JEQ12_000920 Ras-related protein Rab-13, Ovis aries [A0A836D859]

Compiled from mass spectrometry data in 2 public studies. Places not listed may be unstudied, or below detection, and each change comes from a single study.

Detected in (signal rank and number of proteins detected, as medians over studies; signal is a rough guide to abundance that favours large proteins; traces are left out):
- liver: #440 of 4800 (1 study)

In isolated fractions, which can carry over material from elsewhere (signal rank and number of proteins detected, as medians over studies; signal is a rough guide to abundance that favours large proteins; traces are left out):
- amniotic epithelial cells, microvesicle-depleted culture medium: #7 of 2100 (1 study)
- amniotic epithelial cells, culture medium: #21 of 2400 (1 study)